== SM 19:1;O2/22:0 ==

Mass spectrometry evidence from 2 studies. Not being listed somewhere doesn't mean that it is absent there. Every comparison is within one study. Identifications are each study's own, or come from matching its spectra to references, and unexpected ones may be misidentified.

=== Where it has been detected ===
- lung (Mus musculus): 1 study
- lung (Mus musculus with Mycobacterium tuberculosis): 1 study
- bone marrow-derived macrophages (Mus musculus): 1 study

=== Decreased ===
- 12 weeks after Mycobacterium tuberculosis infection vs uninfected, in lung of adult female BALB/c mice: 1.5-fold (n=5)